Metabolites in red blood cells of saline-infused, unirradiated mice (positive-mode LC-MS)

Mice were given retro-orbital infusions of phosphate-buffered saline as the control arm of an iron-overload study and were not irradiated. Blood was drawn by cardiac puncture, and red blood cell aliquots were extracted with methanol, acetonitrile and water for reversed-phase LC-MS in positive ion mode.

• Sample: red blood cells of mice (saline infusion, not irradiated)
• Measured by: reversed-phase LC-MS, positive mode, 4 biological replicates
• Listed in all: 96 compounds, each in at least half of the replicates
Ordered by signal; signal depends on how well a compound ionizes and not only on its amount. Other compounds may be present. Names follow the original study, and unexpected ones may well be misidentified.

1. Leucine or Isoleucine
2. Valine
3. CAR 2:0
4. Tryptophan
5. Hypoxanthine
6. Proline
7. Creatine
8. Nicotinamide
9. Methionine
10. Tyrosine
11. Phenylalanine
12. Spermidine
13. Glutathione disulfide
14. Lysine
15. Carnitine
16. Alanine
17. Phosphate
18. Glutamine
19. 5-Oxoproline
20. Acetylcholine
21. Arginine
22. Taurine
23. IMP
24. Threonine
25. Xanthine
26. Glutamic acid
27. Histidine
28. Anthranilic acid
29. Inosine
30. CAR 3:0
31. N-Acetylornithine
32. Creatinine
33. Citrulline
34. Ornithine
35. Sphingosine
36. 5-Hydroxyisouric acid
37. Dimethylglycine
38. CAR 16:0
39. Spermine
40. Indole
41. Serine
42. Asparagine
43. trans-4-Hydroxyproline
44. Pantothenol
45. CAR 4:0
46. Indoxyl
47. S-Glutathionylcysteine
48. Methionine sulfoxide
49. CAR 4:0;OH
50. Carnosine
51. 5-Hydroxyindoleacetic acid
52. Cytosine
53. CoA 18:2
54. Dopamine
55. CAR 18:1
56. CAR 8:0
57. 5,6-Dihydrothymine
58. N-Formylkynurenine
59. NAD+
60. Allantoic acid
61. Epinephrine
62. 5,6-Dihydrouracil
63. CAR 14:0
64. Indolepyruvic acid
65. CAR 5:1
66. Cytidine
67. N-Methylethanolamine phosphate
68. Hydroxyisovalerylcarnitine
69. CAR 10:1
70. 2-Oxoarginine
71. Kynurenine
72. 4-Acetamidobutanoic acid
73. Pyridoxamine 5'-phosphate
74. CAR 6:0
75. Guanidoacetic acid
76. Aspartic acid
77. cAMP
78. CAR 20:4
79. CAR 16:1
80. Adenosine
81. NADP+
82. CAR 12:0
83. CAR 14:1
84. CAR 8:1
85. S-Adenosylmethionine
86. Pantetheine 4'-phosphate
87. gamma-Glutamyl-gamma-aminobutyric acid
88. Glucosamine
89. Putrescine
90. Homocysteine
91. 2',3'-Cyclic CMP
92. Hydroxyindoleacetylglycine
93. Guanine
94. Pantetheine
95. Cystine
96. CAR 12:1

Leucine/isoleucine, valine, acetylcarnitine and tryptophan give the strongest signals, followed by hypoxanthine, proline and creatine. Red cells have no nucleus or mitochondria and rely on imported amino acids and purine salvage, which fits this profile. Peak area also depends on how well each compound ionizes, so ranks between different compounds are only approximate.